**At2g26780 ARM repeat superfamily protein in Arabidopsis thaliana [AT2G26780]**

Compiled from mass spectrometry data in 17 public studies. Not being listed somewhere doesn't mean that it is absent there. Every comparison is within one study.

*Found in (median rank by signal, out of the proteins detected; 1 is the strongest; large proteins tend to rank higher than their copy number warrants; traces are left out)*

- shoot — #2000 of 5000 (2 studies, 1700 to 2200)
- root — #2700 of 7100 (4 studies, 2000 to 3500)
- seedling — #2600 of 6100 (3 studies, 1300 to 4100)
- leaf epidermis — #2200 of 3700 (1 study)
- whole plant — #2600 of 4800 (4 studies, 2100 to 3700)
- seed — #4400 of 7800 (1 study)

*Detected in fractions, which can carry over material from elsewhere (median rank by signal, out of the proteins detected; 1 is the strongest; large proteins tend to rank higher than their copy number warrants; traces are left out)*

- cultured cells, clathrin-coated vesicles — #570 of 3400 (1 study)

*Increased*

- seedlings of Arabidopsis thaliana Col-0; 150 mM NaCl for 2 days vs untreated, in Col-0: 3.9× (n=3)
- whole Arabidopsis thaliana plants; var1-1 mutant vs wild type, under cold stress at 12 °C: 3.1× (n=3)

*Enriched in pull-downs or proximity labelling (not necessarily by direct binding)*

- affinity purifications from Arabidopsis thaliana seedlings; PAG1 pull-down vs untagged Col-0 control, both without ATP: 7.3× (n=3)
- affinity purifications from Arabidopsis thaliana seedlings; RPT4a pull-down vs untagged Col-0 control, both without ATP: 150× (n=3)
- affinity purifications from Arabidopsis thaliana seedlings; RPT4b pull-down vs untagged Col-0 control, both without ATP: 100× (n=3)
- affinity purifications from Arabidopsis thaliana seedlings; PAG1 pull-down vs untagged Col-0 control, both with ATP: quantified only in PAG1 +ATP (n=3)
- affinity purifications from Arabidopsis thaliana seedlings; RPT4a pull-down vs untagged Col-0 control, both with ATP: quantified only in RPT4a +ATP (n=3)